# SAUSA300_0460 (Protein from nitrogen regulatory protein P-II (GLNB) family) in Staphylococcus aureus [A0A0H2XH20]

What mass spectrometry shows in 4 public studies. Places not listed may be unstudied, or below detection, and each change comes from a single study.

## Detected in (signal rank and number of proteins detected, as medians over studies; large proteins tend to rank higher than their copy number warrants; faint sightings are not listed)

* cultured cells: #560 of 1700 (4 studies, 300 to 680)

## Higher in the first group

* Staphylococcus aureus USA300 LAC wild-type cells grown in TSB | 500 µM 2,2-dipyridyl (6 h) vs untreated | 1.5x (n=3)
* secreted proteins from Staphylococcus aureus USA300 LAC cultures grown in TSB | 16 h vs 3 h of growth | 2.5x (n=4)

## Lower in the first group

* Staphylococcus aureus JE2 (MRSA) cultures grown on agar | growth on bovine serum vs growth on BHI | 2.4x (n=5)